bkdA2 (3-methyl-2-oxobutanoate dehydrogenase (2-methylpropanoyl-transferring)), Burkholderia cenocepacia

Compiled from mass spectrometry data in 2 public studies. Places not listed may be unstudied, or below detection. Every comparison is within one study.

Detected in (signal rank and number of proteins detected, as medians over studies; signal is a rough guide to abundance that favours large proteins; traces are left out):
cultured cells; rank 590 of 2200 (2 studies, 210 to 970)

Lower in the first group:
Burkholderia cenocepacia K56-2 whole cells grown in LB | OGC deletion vs wild type | 1.8x (n=5)
Burkholderia cenocepacia K56-2 whole cells grown in LB | pglL and OGC double deletion vs wild type | 1.5x (n=5)